Plasma metabolites in fasted male mice with global growth hormone receptor knockout versus wild type

Blood plasma was collected from young adult male mice after a 4-hour fast. The mice had a whole-body knockout of the growth hormone receptor (GHR) or were wild-type controls. GHR knockout mice cannot respond to growth hormone, have very low circulating IGF-1, are small and live unusually long. Plasma small molecules were measured by reversed-phase LC-MS in negative ion mode.

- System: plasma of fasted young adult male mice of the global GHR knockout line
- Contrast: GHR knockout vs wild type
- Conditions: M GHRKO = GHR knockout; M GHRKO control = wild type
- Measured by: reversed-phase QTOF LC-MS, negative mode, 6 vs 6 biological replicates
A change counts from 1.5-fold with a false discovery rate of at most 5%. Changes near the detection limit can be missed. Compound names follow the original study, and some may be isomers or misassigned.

Of 46 compounds tested, 4 were higher and 1 lower in “M GHRKO” than in “M GHRKO control”.

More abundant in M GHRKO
{"metabolite": "Glutamine", "fold": "3.2x", "consistent replicates": "6/6", "q": 0.003}
{"metabolite": "Aspartic acid", "fold": "2.6x", "consistent replicates": "6/6", "q": 0.004}
{"metabolite": "N-Acetylphenylalanine", "fold": "1.9x", "consistent replicates": "5/5", "q": 0.003}

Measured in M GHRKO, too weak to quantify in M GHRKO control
{"compound": "Mandelic acid", "replicates detected": "6/6"}

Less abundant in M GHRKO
{"molecule": "Oxalic acid", "fold": "2.2x", "consistent replicates": "6/6", "q": 0.004}

Glutamine and aspartic acid are higher in the knockouts, and mandelic acid, an aromatic acid that can come from diet or gut microbes, was detected only in knockout plasma. Oxalic acid is lower. The panel covers only a few dozen annotated compounds, so it samples a small part of plasma metabolism.